# Escherichia coli pldB, Lysophospholipase L2 [P07000]

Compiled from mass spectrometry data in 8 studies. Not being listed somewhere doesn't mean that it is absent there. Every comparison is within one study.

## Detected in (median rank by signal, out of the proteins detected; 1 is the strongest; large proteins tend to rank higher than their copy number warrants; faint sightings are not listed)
  cultured cells	rank 1400 of 2400 (6 studies, 1100 to 1800)

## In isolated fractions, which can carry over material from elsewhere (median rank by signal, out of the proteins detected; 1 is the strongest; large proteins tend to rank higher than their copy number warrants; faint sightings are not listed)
  cultured cells, membrane vesicles, gradient fraction 3	rank 420 of 1600 (1 study)
  cultured cells, membrane vesicles, gradient fraction 4	rank 560 of 2000 (1 study)

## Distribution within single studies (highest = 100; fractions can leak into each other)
  fractions of cultured cells: membrane vesicles, gradient fraction 3 100, membrane vesicles, gradient fraction 2 93, membrane vesicles, gradient fraction 4 86, membrane vesicles, gradient fraction 5 60, down to membrane vesicles 31

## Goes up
  5x rnpA49 amplification vs rnpA49 parent, both at 30 C [Escherichia coli K-12 MG1655 cultures]: 1.3x (n=2)

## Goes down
  editing-deficient IleRS vs wild-type IleRS, both with clpB deletion and valine added [Escherichia coli K-12 cells]: 1.6x (n=4)
  hfq deletion vs wild type [Escherichia coli K-12 MG1655 cells grown in Gutnick minimal medium and nitrogen-starved for 24 h]: 1.4x (n=3)